== Trypanosoma cruzi Tc00.1047053503679.10 – Aspartate aminotransferase ==

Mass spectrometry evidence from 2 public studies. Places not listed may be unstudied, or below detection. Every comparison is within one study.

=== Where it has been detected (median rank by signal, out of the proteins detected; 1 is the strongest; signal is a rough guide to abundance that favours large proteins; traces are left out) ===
* trypomastigotes — #160 of 3400 (1 study)
* cultured cells — #240 of 1900 (1 study)
* epimastigotes — #1100 of 7500 (1 study)
* amastigotes — #2000 of 4700 (1 study)

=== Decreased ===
* Trypanosoma cruzi CL Brener parasites | amastigote vs epimastigote stage | 2.4-fold (n=8)